== Probable sigma-70 factor, ECF subfamily (PA2896) in Pseudomonas aeruginosa [Q9HZV1] ==

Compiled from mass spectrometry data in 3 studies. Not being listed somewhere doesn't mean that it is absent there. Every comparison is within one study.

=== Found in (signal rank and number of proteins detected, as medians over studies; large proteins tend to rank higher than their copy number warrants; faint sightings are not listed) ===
cultured cells (Pseudomonas aeruginosa with Pseudomonas phage WCHPA-P1)  rank 2100 of 3400 (1 study)

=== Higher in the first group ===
Pseudomonas aeruginosa clinical isolate LESB58 grown in cation-adjusted Mueller-Hinton broth; carbenicillin (4 h) vs untreated 4 h control: 5.1-fold (n=4)

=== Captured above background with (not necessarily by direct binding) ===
streptavidin enrichments of D3 probe-labelled proteins from Pseudomonas aeruginosa PAO1 cells; 20 µM D3 probe enrichment vs DMSO: 3-fold (n=4)
streptavidin enrichments of D3 probe-labelled proteins from Pseudomonas aeruginosa PAO1 cells; 50 µM D3 probe enrichment vs DMSO: 3.7-fold (n=4)
streptavidin enrichments of D3 probe-labelled proteins from Pseudomonas aeruginosa PAO1 cells; 100 µM D3 probe enrichment vs DMSO: 4.6-fold (n=4)
streptavidin enrichments of D3 probe-labelled proteins from Pseudomonas aeruginosa PAO1 cells; 10 µM D3 probe enrichment vs DMSO: 2.7-fold (n=4)